**Migration and invasion enhancer 1 (MIEN1), Bos taurus**

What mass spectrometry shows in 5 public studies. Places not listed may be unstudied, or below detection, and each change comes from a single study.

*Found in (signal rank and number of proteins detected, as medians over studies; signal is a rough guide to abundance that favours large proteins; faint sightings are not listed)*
submandibular gland	rank 1100 of 3100 (1 study)
testis	rank 1900 of 4400 (1 study)
anterior pituitary	rank 2100 of 3800 (1 study)
rumen epithelium	rank 2000 of 3000 (1 study)
kidney	rank 3200 of 5200 (1 study)